**AQI, N-acyl-aliphatic-L-amino acid amidohydrolase, Arabidopsis thaliana**

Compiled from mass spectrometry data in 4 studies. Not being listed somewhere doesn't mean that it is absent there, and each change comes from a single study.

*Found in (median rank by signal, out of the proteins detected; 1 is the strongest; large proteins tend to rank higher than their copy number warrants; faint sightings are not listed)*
  root — no. 440 of 2800 (2 studies, 360 to 510)
  seed — no. 900 of 7800 (1 study)

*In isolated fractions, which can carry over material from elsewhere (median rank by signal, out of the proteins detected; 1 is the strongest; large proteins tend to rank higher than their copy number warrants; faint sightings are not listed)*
  seed, polysomes — no. 680 of 5300 (1 study)
  seed, monosomes — no. 790 of 6300 (1 study)

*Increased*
  Cvi-0 vs Col-0, imbibed seeds, monosomal fraction — seeds of Arabidopsis thaliana accession Cvi-0 vs seeds of Arabidopsis thaliana accession Col-0 — 4.5-fold (n=3)
  Cvi-0 vs Col-0, imbibed seeds, polysomal fraction — seeds of Arabidopsis thaliana accession Cvi-0 vs seeds of Arabidopsis thaliana accession Col-0 — 2.3-fold (n=3)